**Mesocricetus auratus Idi1 (Isopentenyl-diphosphate Delta-isomerase 1)**

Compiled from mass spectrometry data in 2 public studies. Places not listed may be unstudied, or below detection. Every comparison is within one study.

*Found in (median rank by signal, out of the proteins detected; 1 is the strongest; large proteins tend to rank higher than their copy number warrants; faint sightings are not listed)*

- BHK-21 cells: #1300 of 7000 (1 study)
- inferior colliculus: #2800 of 5000 (1 study)

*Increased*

- 4 °C cold exposure vs 37 °C — hamster BHK-21 fibroblast cells — 1.8x (n=4)